# murT (Lipid II isoglutaminyl synthase (glutamine-hydrolyzing) subunit MurT) in Staphylococcus aureus

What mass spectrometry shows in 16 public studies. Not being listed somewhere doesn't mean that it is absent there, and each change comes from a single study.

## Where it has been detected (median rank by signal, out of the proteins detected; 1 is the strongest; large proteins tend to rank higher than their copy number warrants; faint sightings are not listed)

cultured cells; rank 450 of 1400 (15 studies, middle half 390 to 660)

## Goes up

Staphylococcus aureus JE2 (MRSA) cultures grown on agar; growth in milk vs growth on BHI: 1.5× (n=5)
Staphylococcus aureus NCTC 8325 bacteria adhered to 3D-printed Ti-6Al-4V ELI surfaces for 8 h; TiO2 nanotube surface vs plain 3D-printed titanium surface: 1.6× (n=3)

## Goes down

cells of Staphylococcus aureus USA300 LAC grown in TSB; 16 h vs 3 h of growth: 1.7× (n=4)